## PS 20:3_20:3

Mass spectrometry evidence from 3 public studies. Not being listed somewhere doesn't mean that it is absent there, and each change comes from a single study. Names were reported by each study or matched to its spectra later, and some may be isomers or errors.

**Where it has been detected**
1771 cells (Canis lupus familiaris): 1 study
17CM98 cells (Canis lupus familiaris): 1 study
Abram cells (Canis lupus familiaris): 1 study
Angus cells (Canis lupus familiaris): 1 study
Bliley cells (Canis lupus familiaris): 1 study
C2 cells (Canis lupus familiaris): 1 study
CML10C2 cells (Canis lupus familiaris): 1 study
CML6M cells (Canis lupus familiaris): 1 study
CMT12 cells (Canis lupus familiaris): 1 study
CMT27 cells (Canis lupus familiaris): 1 study
CTAC cells (Canis lupus familiaris): 1 study
Cindy-HSA cells (Canis lupus familiaris): 1 study
D17 cells (Canis lupus familiaris): 1 study
DH82 cells (Canis lupus familiaris): 1 study
Den-HSA cells (Canis lupus familiaris): 1 study
Gracie cells (Canis lupus familiaris): 1 study
HMPOS cells (Canis lupus familiaris): 1 study
Jones cells (Canis lupus familiaris): 1 study
Kinsey cells (Canis lupus familiaris): 1 study
McKinley cells (Canis lupus familiaris): 1 study
Moresco cells (Canis lupus familiaris): 1 study
Nike cells (Canis lupus familiaris): 1 study
OS24 cells (Canis lupus familiaris): 1 study
OSA8 cells (Canis lupus familiaris): 1 study
PARKS cells (Canis lupus familiaris): 1 study
SB cells (Canis lupus familiaris): 1 study
STSA-1 cells (Canis lupus familiaris): 1 study
Tyler1 cells (Canis lupus familiaris): 1 study
Tyler2 cells (Canis lupus familiaris): 1 study
Yamane cells (Canis lupus familiaris): 1 study
RCC4 cells (Homo sapiens): 1 study
white adipose tissue (Mus musculus): 1 study